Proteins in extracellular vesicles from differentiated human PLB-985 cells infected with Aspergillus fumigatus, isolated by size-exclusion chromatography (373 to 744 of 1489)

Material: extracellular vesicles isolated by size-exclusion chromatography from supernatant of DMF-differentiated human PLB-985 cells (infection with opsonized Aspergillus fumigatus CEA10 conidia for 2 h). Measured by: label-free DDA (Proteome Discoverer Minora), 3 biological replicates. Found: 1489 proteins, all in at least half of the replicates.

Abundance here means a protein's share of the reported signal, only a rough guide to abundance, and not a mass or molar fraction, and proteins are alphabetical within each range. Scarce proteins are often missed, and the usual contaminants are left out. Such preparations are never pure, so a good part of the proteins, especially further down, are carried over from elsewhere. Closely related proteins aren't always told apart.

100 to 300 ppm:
gene	matched species	annotated in
ACAT2	Homo sapiens	cytoplasm and cytosol
ACTG1	Homo sapiens	cytoplasm and cytoskeleton
ADSL	Homo sapiens	
ALOX5AP	Homo sapiens	
ANP32A	Homo sapiens	nucleus and cytoplasm
AP2B1	Homo sapiens	cell membrane and membrane
APMAP	Homo sapiens	membrane
APOD	Homo sapiens	secreted
ARF6	Homo sapiens	cytoplasm and cytosol
ARHGEF2	Homo sapiens	
ARL8B	Homo sapiens	late endosome membrane and lysosome
ATP2A3	Homo sapiens	nucleus and endoplasmic reticulum
ATP6V0A1	Homo sapiens	cytoplasmic vesicle and clathrin-coated vesicle membrane
ATP6V0D1	Homo sapiens	
ATP6V1B2	Homo sapiens	apical cell membrane and melanosome
BANF1	Homo sapiens	nucleus and chromosome
BASP1	Homo sapiens	cell membrane and cell projection
C16orf54	Homo sapiens	membrane
C1QB	Homo sapiens	secreted and cell surface
C4B	Homo sapiens	
CD4	Homo sapiens	cell membrane
CD55	Homo sapiens	
CDC37	Homo sapiens	cytoplasm
CFH	Homo sapiens	secreted
CHMP4B	Homo sapiens	cytoplasm and cytosol
CIB1	Homo sapiens	membrane and cell membrane
CIT	Homo sapiens	cytoplasm
CLIC4	Homo sapiens	cytoplasm and cytoskeleton
CNDP2	Homo sapiens	cytoplasm
COPA	Homo sapiens	cytoplasm and Golgi
CPNE1	Homo sapiens	
CTSC	Homo sapiens	lysosome
CYCS	Homo sapiens	
DERA	Homo sapiens	cytoplasm and cytoplasmic granule
DHX9	Homo sapiens	nucleus and nucleoplasm
DNAJC13	Homo sapiens	early endosome and early endosome membrane
DNAJC5	Homo sapiens	cytoplasm and cytosol
DNM2	Homo sapiens	cytoplasm and cytoskeleton
DPP3	Homo sapiens	
DPYSL2	Homo sapiens	cytoplasm and cytosol
DYNC1H1	Homo sapiens	cytoplasm and cytoskeleton
ECH1	Homo sapiens	mitochondrion and peroxisome
EFHD2	Homo sapiens	membrane raft
ERP29	Homo sapiens	endoplasmic reticulum and melanosome
ERP44	Homo sapiens	endoplasmic reticulum
FCGR2A	Homo sapiens	cell membrane
FKBP4	Homo sapiens	cytoplasm and cytosol
GDI2	Homo sapiens	cytoplasm and membrane
GGH	Homo sapiens	secreted and extracellular space
GLO1	Homo sapiens	
GLUD1	Homo sapiens	mitochondrion and endoplasmic reticulum
GNB4	Homo sapiens	
GNG10	Homo sapiens	cell membrane
GNPDA1	Homo sapiens	cytoplasm
GOT1	Homo sapiens	cytoplasm
GOT2	Homo sapiens	mitochondrion and cell membrane
GSR	Homo sapiens	mitochondrion and cytoplasm
H2AC6	Homo sapiens	nucleus and chromosome
HCK	Homo sapiens	
HDAC2	Homo sapiens	nucleus and cytoplasm
HEXA	Homo sapiens	lysosome
hhfA	Aspergillus fumigatus	nucleus and chromosome
hhtA	Aspergillus fumigatus	nucleus and chromosome
HINT1	Homo sapiens	
HK3	Homo sapiens	
HMGB1	Homo sapiens	
HMGB2	Homo sapiens	nucleus and chromosome
HNRNPA1	Homo sapiens	
HNRNPK	Homo sapiens	cytoplasm and nucleus
HNRNPUL2	Homo sapiens	nucleus
HSPA1B	Homo sapiens	
HSPA4	Homo sapiens	cytoplasm
HYOU1	Homo sapiens	endoplasmic reticulum
IDH1	Homo sapiens	cytoplasm and cytosol
ILF3	Homo sapiens	nucleus and nucleolus
IMPDH2	Homo sapiens	
INPP5D	Homo sapiens	cytoplasm and cell membrane
IQGAP2	Homo sapiens	
ITGAX	Homo sapiens	membrane
KRAS	Homo sapiens	cell membrane and endomembrane system
LAP3	Homo sapiens	cytoplasm
LARS1	Homo sapiens	
LMAN1	Homo sapiens	endoplasmic reticulum and Golgi
LMNB1	Homo sapiens	nucleus
LNPEP	Homo sapiens	cell membrane and secreted
LSP1	Homo sapiens	cell membrane
LST1	Homo sapiens	membrane and Golgi
LTA4H	Homo sapiens	cytoplasm
LTB4R	Homo sapiens	cell membrane
LYN	Homo sapiens	cell membrane and nucleus
MGAM	Homo sapiens	apical cell membrane
MTHFD1	Homo sapiens	cytoplasm
NCF2	Homo sapiens	cytoplasm
NIBAN1	Homo sapiens	cytoplasm and membrane
NME1	Homo sapiens	cytoplasm and nucleus
NME1-NME2	Homo sapiens	
NPEPPS	Homo sapiens	
NPTN	Homo sapiens	cell membrane and postsynaptic density
PABPC1	Homo sapiens	
PCNA	Homo sapiens	nucleus
PDCD10	Homo sapiens	
PDXK	Homo sapiens	cytoplasm and cytosol
PGM2	Homo sapiens	cytoplasm and cytosol
PHGDH	Homo sapiens	
PKM	Homo sapiens	cytoplasm and nucleus
PPP2R1A	Homo sapiens	cytoplasm and nucleus
PRDX3	Homo sapiens	mitochondrion and cytoplasm
PRDX5	Homo sapiens	mitochondrion and cytoplasm
PRKDC	Homo sapiens	nucleus and nucleolus
PRTN3	Homo sapiens	
PSMA2	Homo sapiens	cytoplasm and nucleus
PSMB2	Homo sapiens	cytoplasm and nucleus
PSMB3	Homo sapiens	cytoplasm and nucleus
PSMB5	Homo sapiens	cytoplasm and nucleus
PSMB6	Homo sapiens	cytoplasm and nucleus
PSMB7	Homo sapiens	cytoplasm and nucleus
PSMD2	Homo sapiens	
PURA	Homo sapiens	nucleus
RAB14	Homo sapiens	recycling endosome and early endosome membrane
RAB35	Homo sapiens	
RAB5C	Homo sapiens	cell membrane and early endosome membrane
RAB6A	Homo sapiens	Golgi and cytoplasmic vesicle
RAB8A	Homo sapiens	cell membrane and Golgi
RAB8B	Homo sapiens	
RACGAP1	Homo sapiens	nucleus and cytoplasm
RACK1	Homo sapiens	cell membrane and cytoplasm
RAP2B	Homo sapiens	recycling endosome membrane
RAP2C	Homo sapiens	cytoplasm and recycling endosome membrane
RGS19	Homo sapiens	membrane
RNPEP	Homo sapiens	
RPL11	Homo sapiens	nucleus and nucleolus
RPL21	Homo sapiens	
RPL24	Homo sapiens	cytoplasm
RPL5	Homo sapiens	
RPLP2	Homo sapiens	
RPN1	Homo sapiens	endoplasmic reticulum and melanosome
RPS14	Homo sapiens	
RPS20	Homo sapiens	cytoplasm
RPS23	Homo sapiens	cytoplasm and cytosol
RPS26	Homo sapiens	cytoplasm and cytosol
RPS6	Homo sapiens	cytoplasm and nucleus
RPS7	Homo sapiens	cytoplasm and cytoskeleton
RPSA	Homo sapiens	cell membrane and cytoplasm
RSL1D1	Homo sapiens	nucleus and nucleolus
RTN4	Homo sapiens	
S100A6	Homo sapiens	nucleus and cytoplasm
SCAMP2	Homo sapiens	Golgi and recycling endosome membrane
SEPTIN2	Homo sapiens	cytoplasm and cytoskeleton
SET	Homo sapiens	cytoplasm and cytosol
SFPQ	Homo sapiens	nucleus and cytoplasm
SIRPA	Homo sapiens	membrane
SLC44A1	Homo sapiens	cell membrane and mitochondrion
SNAP23	Homo sapiens	cell membrane and synapse
SNRPD2	Homo sapiens	cytoplasm and cytosol
SNX5	Homo sapiens	endosome and early endosome
SORD	Homo sapiens	mitochondrion and cell projection
SRGN	Homo sapiens	cytoplasmic granule and cytolytic granule
STIP1	Homo sapiens	cytoplasm and nucleus
STK26	Homo sapiens	
SYK	Homo sapiens	cell membrane and cytoplasm
SYNGR2	Homo sapiens	cytoplasmic vesicle membrane and cytoplasmic vesicle
TAOK3	Homo sapiens	cytoplasm and cell membrane
TMED10	Homo sapiens	endoplasmic reticulum and Golgi
TNFAIP8	Homo sapiens	cytoplasm
TSN	Homo sapiens	cytoplasm and nucleus
TXN	Homo sapiens	nucleus and cytoplasm
UBE2N	Homo sapiens	nucleus and cytoplasm
VASP	Homo sapiens	cytoplasm and cytoskeleton
VAT1	Homo sapiens	cytoplasm and mitochondrion
VPS35	Homo sapiens	cytoplasm and membrane
VPS4B	Homo sapiens	late endosome membrane
WARS1	Homo sapiens	cytoplasm
WAS	Homo sapiens	cytoplasm and cytoskeleton

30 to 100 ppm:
gene	matched species	annotated in
AARS1	Homo sapiens	
ACP3	Homo sapiens	secreted and cell membrane
AHCYL1	Homo sapiens	endoplasmic reticulum and cytoplasm
AKR7A2	Homo sapiens	mitochondrion and Golgi
ANO6	Homo sapiens	cell membrane
ANP32B	Homo sapiens	nucleus and cytoplasm
ANXA3	Homo sapiens	
AP1M1	Homo sapiens	Golgi and cytoplasmic vesicle
AP2A1	Homo sapiens	cell membrane and membrane
APCS	Homo sapiens	secreted
ARF4	Homo sapiens	Golgi and membrane
ARF5	Homo sapiens	Golgi and cytoplasm
ARL6IP5	Homo sapiens	endoplasmic reticulum and cell membrane
ASAH1	Homo sapiens	
ATP11A	Homo sapiens	
ATP2B1	Homo sapiens	cell membrane and basolateral cell membrane
ATP6V1E1	Homo sapiens	apical cell membrane and cytoplasmic vesicle
BROX	Homo sapiens	nucleus
C1QC	Homo sapiens	secreted and cell surface
C3	Homo sapiens	secreted and cell surface
CAND1	Homo sapiens	cytoplasm and nucleus
CAPN1	Homo sapiens	cytoplasm and cell membrane
CD37	Homo sapiens	cell membrane
CD46	Homo sapiens	cytoplasmic vesicle and secretory vesicle
CD86	Homo sapiens	cell membrane
CHMP4A	Homo sapiens	cytoplasmic vesicle membrane and late endosome membrane
CNN2	Homo sapiens	
COPG1	Homo sapiens	cytoplasm and Golgi
CPNE2	Homo sapiens	cytoplasm and nucleus
CPPED1	Homo sapiens	cytoplasm
CSE1L	Homo sapiens	cytoplasm and nucleus
CSK	Homo sapiens	cytoplasm and cell membrane
CSTB	Homo sapiens	cytoplasm and nucleus
CTSS	Homo sapiens	lysosome and secreted
CYBRD1	Homo sapiens	cell membrane and apical cell membrane
DCXR	Homo sapiens	
DDB1	Homo sapiens	cytoplasm and nucleus
DDOST	Homo sapiens	endoplasmic reticulum
DDT	Homo sapiens	cytoplasm
DDX17	Homo sapiens	
DDX39B	Homo sapiens	nucleus and cytoplasm
DEK	Homo sapiens	
DOCK2	Homo sapiens	endomembrane system and cytoplasm
DSP	Homo sapiens	cell junction and desmosome
DSTN	Homo sapiens	
EBP	Homo sapiens	endoplasmic reticulum and nucleus
EEF1D	Homo sapiens	nucleus
EFTUD2	Homo sapiens	nucleus
EIF3E	Homo sapiens	
EIF3H	Homo sapiens	
EIF4A1	Homo sapiens	cytoplasm and perinuclear region
EIF5A	Homo sapiens	
EIF6	Homo sapiens	cytoplasm and nucleus
ENG	Homo sapiens	cell membrane
EPB41	Homo sapiens	
ERLIN1	Homo sapiens	endoplasmic reticulum
ERO1A	Homo sapiens	endoplasmic reticulum and Golgi
FAH	Homo sapiens	
FH	Homo sapiens	mitochondrion and cytoplasm
FLOT2	Homo sapiens	cell membrane and membrane
FN1	Homo sapiens	secreted and extracellular space
GARS1	Homo sapiens	
GLB1	Homo sapiens	lysosome and cytoplasm
GMFG	Homo sapiens	
GNS	Homo sapiens	lysosome
GOLGA7	Homo sapiens	Golgi
GPX1	Homo sapiens	
GYG1	Homo sapiens	cytoplasm and nucleus
H3C1	Homo sapiens	nucleus and chromosome
HADHB	Homo sapiens	mitochondrion and endoplasmic reticulum
HARS1	Homo sapiens	
HNRNPF	Homo sapiens	nucleus and nucleoplasm
HNRNPL	Homo sapiens	nucleus and nucleoplasm
HNRNPUL1	Homo sapiens	
hta1	Aspergillus fumigatus	nucleus and chromosome
ICAM1	Homo sapiens	membrane
IL1RAP	Homo sapiens	cell membrane and secreted
ILF2	Homo sapiens	
IPO5	Homo sapiens	cytoplasm and nucleus
KARS1	Homo sapiens	cytoplasm and cytosol
LAIR1	Homo sapiens	
LAT2	Homo sapiens	cell membrane
LPCAT2	Homo sapiens	endoplasmic reticulum and Golgi
LRR	Homo sapiens	
LSS	Homo sapiens	endoplasmic reticulum
MANBA	Homo sapiens	lysosome
MAPK1	Homo sapiens	cytoplasm and cytoskeleton
MAPRE1	Homo sapiens	cytoplasm and cytoskeleton
MAT2A	Homo sapiens	
MAT2B	Homo sapiens	
MESD	Homo sapiens	endoplasmic reticulum
MOB1B	Homo sapiens	cytoplasm and nucleus
MTDH	Homo sapiens	endoplasmic reticulum and nucleus
MYDGF	Homo sapiens	secreted and endoplasmic reticulum
NAGA	Homo sapiens	lysosome
NAPA	Homo sapiens	cell membrane
NAPRT	Homo sapiens	cytoplasm and cytosol
NARS1	Homo sapiens	cytoplasm
NCSTN	Homo sapiens	membrane and cytoplasmic vesicle membrane
NME3	Homo sapiens	mitochondrion and cytoplasm
NONO	Homo sapiens	
NT5C2	Homo sapiens	
NUTF2	Homo sapiens	cytoplasm and cytosol
PAK1	Homo sapiens	
PARP1	Homo sapiens	chromosome and nucleus
PCBP1	Homo sapiens	nucleus and cytoplasm
PCMT1	Homo sapiens	cytoplasm and cytosol
PEF1	Homo sapiens	cytoplasm and endoplasmic reticulum
PFKL	Homo sapiens	cytoplasm
PGM1	Homo sapiens	
PLCB3	Homo sapiens	cytoplasm and membrane
PLEK	Homo sapiens	
PPIH	Homo sapiens	nucleus and cytoplasm
PPP1CA	Homo sapiens	cytoplasm and nucleus
PPP2R5A	Homo sapiens	cytoplasm and nucleus
PRCP	Homo sapiens	lysosome
PRDX4	Homo sapiens	cytoplasm and endoplasmic reticulum
PRKAR2A	Homo sapiens	cytoplasm and cell membrane
PRKCB	Homo sapiens	cytoplasm and nucleus
PRKCD	Homo sapiens	cytoplasm and perinuclear region
PRKCSH	Homo sapiens	
PRMT5	Homo sapiens	cytoplasm and nucleus
PSMB9	Homo sapiens	
PSMD13	Homo sapiens	
PSMD6	Homo sapiens	
PSTPIP1	Homo sapiens	
PTBP1	Homo sapiens	
PTGFRN	Homo sapiens	endoplasmic reticulum and Golgi
PYCARD	Homo sapiens	cytoplasm and inflammasome
RAB1B	Homo sapiens	cytoplasm and membrane
RAB21	Homo sapiens	endoplasmic reticulum and Golgi
RAB2A	Homo sapiens	endoplasmic reticulum and melanosome
RALA	Homo sapiens	cell membrane and cleavage furrow
RBBP4	Homo sapiens	nucleus and chromosome
RCC2	Homo sapiens	nucleus and nucleolus
RHOF	Homo sapiens	cell membrane and cytoplasm
RNASET2	Homo sapiens	
RNH1	Homo sapiens	cytoplasm and nucleus
ROCK1	Homo sapiens	cytoplasm and cytoskeleton
RPL23	Homo sapiens	cytoplasm
RPL23A	Homo sapiens	
RPL35	Homo sapiens	cytoplasm
RPL36A	Homo sapiens	
RPS12	Homo sapiens	cytoplasm and nucleus
RPS19	Homo sapiens	cytoplasm and nucleus
RPS24	Homo sapiens	
RPS27	Homo sapiens	cytoplasm and nucleus
RUVBL1	Homo sapiens	nucleus and nucleoplasm
RUVBL2	Homo sapiens	nucleus and nucleoplasm
SCAMP3	Homo sapiens	membrane
SF3B3	Homo sapiens	nucleus
SH3BGRL3	Homo sapiens	
SH3KBP1	Homo sapiens	cytoplasm and cytoskeleton
SIGLEC5	Homo sapiens	membrane
SIRPB1	Homo sapiens	cell membrane
SLC1A4	Homo sapiens	membrane and melanosome
SLC25A1	Homo sapiens	mitochondrion
SLC7A5	Homo sapiens	apical cell membrane and cell membrane
SLK	Homo sapiens	cytoplasm
SND1	Homo sapiens	cytoplasm and nucleus
SNRNP70	Homo sapiens	nucleus and nucleoplasm
SNRPA	Homo sapiens	nucleus
SNRPG	Homo sapiens	
SQOR	Homo sapiens	mitochondrion
SRGAP2	Homo sapiens	cell membrane and cell projection
SRP9	Homo sapiens	cytoplasm
SRSF1	Homo sapiens	
ST13P4	Homo sapiens	cytoplasm
STX11	Homo sapiens	membrane and Golgi
STX7	Homo sapiens	early endosome membrane
STXBP2	Homo sapiens	
SUB1	Homo sapiens	nucleus
SYPL1	Homo sapiens	cytoplasmic vesicle membrane and melanosome
TBC1D10B	Homo sapiens	cytoplasm and cell membrane
TM9SF2	Homo sapiens	endosome membrane and Golgi
TMBIM1	Homo sapiens	
TMED2	Homo sapiens	cytoplasmic vesicle membrane and cytoplasmic vesicle
TMOD3	Homo sapiens	cytoplasm and cytoskeleton
tpcF	Aspergillus fumigatus	
TPP1	Homo sapiens	lysosome and melanosome
TPT1	Homo sapiens	
TSNAX	Homo sapiens	cytoplasm and perinuclear region
TUBA4A	Homo sapiens	cytoplasm and cytoskeleton
TUFM	Homo sapiens	mitochondrion
TWF2	Homo sapiens	
TXNDC5	Homo sapiens	endoplasmic reticulum
TXNRD1	Homo sapiens	
TYROBP	Homo sapiens	
UBE2L3	Homo sapiens	nucleus and cytoplasm
UGGT1	Homo sapiens	endoplasmic reticulum
Uncharacterized	Homo sapiens	
VDAC1	Homo sapiens	mitochondrion and cell membrane
VNN2	Homo sapiens	cell membrane
VPS37B	Homo sapiens	late endosome membrane
VTA1	Homo sapiens	
XPNPEP1	Homo sapiens	cytoplasm and cytosol
XPO1	Homo sapiens	
YARS1	Homo sapiens	cytoplasm and nucleus
ZYX	Homo sapiens	